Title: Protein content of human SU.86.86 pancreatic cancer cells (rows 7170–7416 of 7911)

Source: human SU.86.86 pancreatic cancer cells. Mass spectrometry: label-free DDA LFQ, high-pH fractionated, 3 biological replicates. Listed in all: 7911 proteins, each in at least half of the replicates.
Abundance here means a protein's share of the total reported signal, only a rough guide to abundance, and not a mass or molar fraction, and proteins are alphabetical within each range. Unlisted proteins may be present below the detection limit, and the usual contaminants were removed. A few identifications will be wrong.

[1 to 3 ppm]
Kynurenine/alpha-aminoadipate aminotransferase, mitochondrial (AADAT); Actin, cytoplasmic 1 (ACTB); AF4/FMR2 family member 1 (AFF1); Amyloid-beta A4 precursor protein-binding family A member 3 (APBA3); Rho GTPase-activating protein 21 (ARHGAP21); Rho GTPase-activating protein 42 (ARHGAP42); AT-rich interactive domain-containing protein 3A (ARID3A); Probable bifunctional dTTP/UTP pyrophosphatase/methyltransferase protein (ASMTL); Aspartate beta-hydroxylase domain-containing protein 1 (ASPHD1); Aspartate beta-hydroxylase domain-containing protein 2 (ASPHD2); Cyclic AMP-dependent transcription factor ATF-6 alpha (ATF6); 5-azacytidine-induced protein 2 (AZI2); Bcl-2-like protein 12 (BCL2L12); BRD4-interacting chromatin-remodeling complex-associated protein (BICRA); BTB/POZ domain-containing protein 1 (BTBD1); Butyrophilin subfamily 3 member A3 (BTN3A3); Mitotic checkpoint serine/threonine-protein kinase BUB1 beta (BUB1B); Carnosine N-methyltransferase (CARNMT1); Coiled-coil domain-containing protein 117 (CCDC117); Cyclin-dependent kinase 10 (CDK10); Cerebellar degeneration-related protein 2-like (CDR2L); Cell adhesion molecule CEACAM1 (CEACAM1); Centrosomal protein of 112 kDa (CEP112); Ceramide synthase 5 (CERS5).
Cilia- and flagella-associated protein 58 (CFAP58); Cytochrome c oxidase assembly factor 5 (COA5); Coronin-2B (CORO2B); Carboxypeptidase Q (CPQ); DNA fragmentation factor subunit beta (DFFB); Segment polarity protein dishevelled homolog DVL-3 (DVL3); Dymeclin (DYM); Ectoderm-neural cortex protein 1 (ENC1); Ectonucleoside triphosphate diphosphohydrolase 3 (ENTPD3); Protein phosphatase EYA4 (EYA4); F-box only protein 30 (FBXO30); F-box/SPRY domain-containing protein 1 (FBXO45); Folliculin (FLCN); Formin-binding protein 1-like (FNBP1L); Forkhead box protein L2 (FOXL2); Forkhead box protein P4 (FOXP4); Galactoside alpha-(1,2)-fucosyltransferase 1 (FUT1); Galactose mutarotase (GALM); GDP-D-glucose phosphorylase 1 (GDPGP1); Glucocorticoid-induced transcript 1 protein (GLCCI1); Vasculin (GPBP1); E3 ubiquitin-protein ligase HECTD3 (HECTD3); Methyltransferase HEMK2 (HEMK2); Hereditary hemochromatosis protein (HFE).
Heparan-alpha-glucosaminide N-acetyltransferase (HGSNAT); Heparan-sulfate 6-O-sulfotransferase 2 (HS6ST2); Little elongation complex subunit 1 (ICE1); Intraflagellar transport protein 46 homolog (IFT46); INO80 complex subunit E (INO80E); KN motif and ankyrin repeat domain-containing protein 1 (KANK1); Protein KHNYN (KHNYN); Krueppel-like factor 4 (KLF4); Kelch-like protein 42 (KLHL42); Krev interaction trapped protein 1 (KRIT1); Leptin receptor gene-related protein (LEPROT); Octanoyl-[acyl-carrier-protein]:protein N-octanoyltransferase LIPT2, mitochondrial (LIPT2); Prolow-density lipoprotein receptor-related protein 1 (LRP1); Lymphocyte antigen 6K (LY6K); Protein mab-21-like 4 (MAB21L4); Mitogen-activated protein kinase kinase kinase 4 (MAP3K4); MAP kinase-activated protein kinase 5 (MAPKAPK5); MARVEL domain-containing protein 2 (MARVELD2); Mediator of RNA polymerase II transcription subunit 7 (MED7); rRNA N(6)-adenosine-methyltransferase METTL5 (METTL5); tRNA N(3)-cytidine methyltransferase METTL8, mitochondrial (METTL8); Mitochondrial dynamics protein MIEF1 (MIEF1); Allergin-1 (MILR1); Ubiquitin carboxyl-terminal hydrolase MINDY-2 (MINDY2).
MSL complex subunit 3 (MSL3); Phosphatidylinositol-3,5-bisphosphate 3-phosphatase MTMR6 (MTMR6); Myocardial zonula adherens protein (MYZAP); H/ACA ribonucleoprotein complex non-core subunit NAF1 (NAF1); Neurobeachin-like protein 1 (NBEAL1); Nuclear receptor coactivator 4 (NCOA4); Neurexin-2 (NRXN2); Oxysterol-binding protein-related protein 1 (OSBPL1A); Oxidation resistance protein 1 (OXR1); Phosphofurin acidic cluster sorting protein 2 (PACS2); Polymeric immunoglobulin receptor (PIGR); Perilipin-2 (PLIN2); Centrosomal protein POC5 (POC5); Pancreatic progenitor cell differentiation and proliferation factor (PPDPF); Liprin-beta-2 (PPFIBP2); Protein phosphatase 1 regulatory subunit 16A (PPP1R16A); Protein kinase C eta type (PRKCH); Proline and serine-rich protein 2 (PROSER2); Glycogen phosphorylase, muscle form (PYGM); Ras-related protein Rab-30 (RAB30); Guanine nucleotide exchange factor MSS4 (RABIF); Ras association domain-containing protein 3 (RASSF3); RCC1 domain-containing protein 1 (RCCD1); Proto-oncogene c-Rel (REL).
DNA-binding protein RFX7 (RFX7); Receptor-interacting serine/threonine-protein kinase 1 (RIPK1); RPA-interacting protein (RPAIN); Ribosomal protein S6 kinase beta-1 (RPS6KB1); SAC3 domain-containing protein 1 (SAC3D1); SAYSvFN domain-containing protein 1 (SAYSD1); Serine/threonine-protein kinase Sgk3 (SGK3); Solute carrier family 35 member C2 (SLC35C2); Sodium- and chloride-dependent creatine transporter 1 (SLC6A8); Transcription factor SOX-7 (SOX7); Sphingosine kinase 2 (SPHK2); Protein sprouty homolog 1 (SPRY1); Polyprenal reductase (SRD5A3); Serine/arginine-rich splicing factor 8 (SRSF8); StAR-related lipid transfer protein 13 (STARD13); Transcription initiation protein SPT3 homolog (SUPT3H); Synaptic vesicle glycoprotein 2A (SV2A); KICSTOR complex protein SZT2 (SZT2); G/T mismatch-specific thymine DNA glycosylase (TDG); Tubulin epsilon and delta complex protein 1 (TEDC1); Transmembrane protein 154 (TMEM154); Transmembrane protein 160 (TMEM160); Transmembrane protein 164 (TMEM164); Transmembrane protein 184A (TMEM184A).
Transmembrane protein 39B (TMEM39B); Meckelin (TMEM67); Transmembrane protease serine 4 (TMPRSS4); Tau-tubulin kinase 2 (TTBK2); Gamma-tubulin complex component 6 (TUBGCP6); Ubiquitin-associated protein 1 (UBAP1); Ubiquitin-conjugating enzyme E2 D1 (UBE2D1); Upstream-binding protein 1 (UBP1); UBX domain-containing protein 8 (UBXN8); Ubiquinol-cytochrome c reductase complex assembly factor 4 (UQCC4); Ubiquinol-cytochrome c reductase complex assembly factor 6 (UQCC6); Ubiquitin carboxyl-terminal hydrolase 20 (USP20); Uronyl 2-sulfotransferase (UST); Transcription cofactor vestigial-like protein 4 (VGLL4); WD repeat domain phosphoinositide-interacting protein 1 (WIPI1); Zinc finger and BTB domain-containing protein 43 (ZBTB43); Abscission/NoCut checkpoint regulator (ZFYVE19); Zinc finger protein 507 (ZNF507); Zinc finger protein 511 (ZNF511); Zinc finger protein 850 (ZNF850); U2 small nuclear ribonucleoprotein auxiliary factor 35 kDa subunit-related protein 1 (ZRSR2P1/ZRSR2).

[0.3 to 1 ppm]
Arf-GAP with coiled-coil, ANK repeat and PH domain-containing protein 1 (ACAP1); Tartrate-resistant acid phosphatase type 5 (ACP5); Activin receptor type-2A (ACVR2A); Adenylate cyclase type 6 (ADCY6); AP-5 complex subunit mu-1 (AP5M1); Rho GTPase-activating protein 8 (ARHGAP8); Cell death regulator Aven (AVEN); BMP/retinoic acid-inducible neural-specific protein 2 (BRINP2).
BTB/POZ domain-containing protein 8 (BTBD8); Protein CASC3 (CASC3); N-acetylneuraminate (7)9-O-acetyltransferase (CASD1); Coiled-coil domain-containing protein 25 (CCDC25); Coiled-coil domain-containing protein 71 (CCDC71); Carbohydrate sulfotransferase 3 (CHST3); Chemokine-like factor (CKLF); Nuclear envelope phosphatase-regulatory subunit 1 (CNEP1R1).
Collagen alpha-1(XIII) chain (COL13A1); Coenzyme Q-binding protein COQ10 homolog B, mitochondrial (COQ10B); Cytochrome P450 2J2 (CYP2J2); Cytochrome P450 2U1 (CYP2U1); Triacylglycerol hydrolase DDHD2 (DDHD2); DEP domain-containing protein 1B (DEPDC1B); Protein C-mannosyl-transferase DPY19L3 (DPY19L3); Ectonucleotide pyrophosphatase/phosphodiesterase family member 1 (ENPP1).
Ectonucleoside triphosphate diphosphohydrolase 2 (ENTPD2); DNA excision repair protein ERCC-8 (ERCC8); Homeobox protein ESX1 (ESX1); ETS translocation variant 4 (ETV4/ETV1/ETV5); Nuclease EXOG, mitochondrial (EXOG); Protein FAM168A (FAM168A); Protein FAM184A (FAM184A); FHF complex subunit HOOK-interacting protein 2B (FHIP2B).
FAD-dependent oxidoreductase domain-containing protein 2 (FOXRED2); Gem-associated protein 8 (GEMIN8); GEM-interacting protein (GMIP); Growth factor receptor-bound protein 10 (GRB10); Delphilin (GRID2IP); General transcription factor II-I repeat domain-containing protein 1 (GTF2IRD1); Histone deacetylase 4 (HDAC4); Transcription factor HES-1 (HES1).
Hemicentin-2 (HMCN2); Little elongation complex subunit 2 (ICE2); Innate immunity activator protein (INAVA); INO80 complex subunit B (INO80B); Kelch repeat and BTB domain-containing protein 6 (KBTBD6); UPF0606 protein KIAA1549L (KIAA1549L); Kit ligand (KITLG); Lysosomal-associated transmembrane protein 4B (LAPTM4B).
LIM and cysteine-rich domains protein 1 (LMCD1); Molybdate-anion transporter (MFSD5); Mesoderm induction early response protein 3 (MIER3); Protein AF1q (MLLT11); Max-binding protein MNT (MNT); Myocardin-related transcription factor A (MRTFA); Methionine-R-sulfoxide reductase B3 (MSRB3); NADH-ubiquinone oxidoreductase chain 4 (MT-ND4).
Microtubule-associated tumor suppressor 1 (MTUS1); Adenine DNA glycosylase (MUTYH); Unconventional myosin-X (MYO10); N-alpha-acetyltransferase 16, NatA auxiliary subunit (NAA16); N-alpha-acetyltransferase 38, NatC auxiliary subunit (NAA38); Glutamine-dependent NAD(+) synthetase (NADSYN1); N-acetylaspartate synthetase (NAT8L); Neuron navigator 3 (NAV3).
Bifunctional heparan sulfate N-deacetylase/N-sulfotransferase 1 (NDST1); GATOR1 complex protein NPRL3 (NPRL3); Nuclear receptor 2C2-associated protein (NR2C2AP); P2X purinoceptor 4 (P2RX4); Partner and localizer of BRCA2 (PALB2); Phosphoglucomutase-like protein 5 (PGM5); Pleckstrin homology domain-containing family A member 1 (PLEKHA1); Homologous-pairing protein 2 homolog (PSMC3IP).
Ras-related protein Rab-19 (RAB19); Receptor-interacting serine/threonine-protein kinase 4 (RIPK4); E3 ubiquitin-protein ligase RNF130 (RNF130); E3 ubiquitin-protein ligase RNF139 (RNF139); Protein strawberry notch homolog 2 (SBNO2); Neuronal-specific septin-3 (SEPTIN3); Scm-like with four MBT domains protein 1 (SFMBT1); Shugoshin 1 (SGO1).
Thiamine transporter 1 (SLC19A2); Solute carrier family 22 member 3 (SLC22A3); Mitochondrial 2-oxodicarboxylate carrier (SLC25A21); Mitoferrin-1 (SLC25A37); Zinc transporter ZIP1 (SLC39A1); Solute carrier family 45 member 3 (SLC45A3); Proton-coupled folate transporter (SLC46A1); CST complex subunit STN1 (STN1).
Stomatin-like protein 1 (STOML1); Synaptogyrin-3 (SYNGR3); TBC1 domain family member 22A (TBC1D22A); Transcription elongation factor A protein 2 (TCEA2); Transforming growth factor beta-1 proprotein (TGFB1); Thrombomodulin (THBD); Mitochondrial import inner membrane translocase subunit Tim8 A (TIMM8A); Transmembrane protein 101 (TMEM101).
E3 ubiquitin-protein ligase TM129 (TMEM129); Transmembrane protein 131-like (TMEM131L); Transmembrane protein 92 (TMEM92); Protein Tob2 (TOB2); Mitochondrial import receptor subunit TOM40B (TOMM40L); Mitochondrial import receptor subunit TOM5 homolog (TOMM5); Tetraspanin-8 (TSPAN8); Ubiquinol-cytochrome-c reductase complex assembly factor 3 (UQCC3).
Zinc finger and BTB domain-containing protein 14 (ZBTB14); Zinc finger protein 524 (ZNF524).